== CELE_F35F10.1 (PAW domain-containing protein) in Caenorhabditis elegans ==

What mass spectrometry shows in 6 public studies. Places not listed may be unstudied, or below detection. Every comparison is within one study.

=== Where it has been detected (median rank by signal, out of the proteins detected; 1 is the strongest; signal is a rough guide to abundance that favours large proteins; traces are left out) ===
- whole organism; no. 2400 of 4400 (2 studies, 2200 to 2600)
- whole body; no. 2700 of 5100 (2 studies, 2600 to 2900)

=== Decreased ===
- single whole aged Caenorhabditis elegans worms | mobility class C vs mobility class A | quantified only in Class A (n=10)
- single whole aged Caenorhabditis elegans worms | mobility class C vs mobility class B | quantified only in Class B (n=10)
- whole L1 larvae of Caenorhabditis elegans (wild type N2) | UV-B (60 mJ/cm2, 6 h) vs mock treatment | 3.6× (n=5)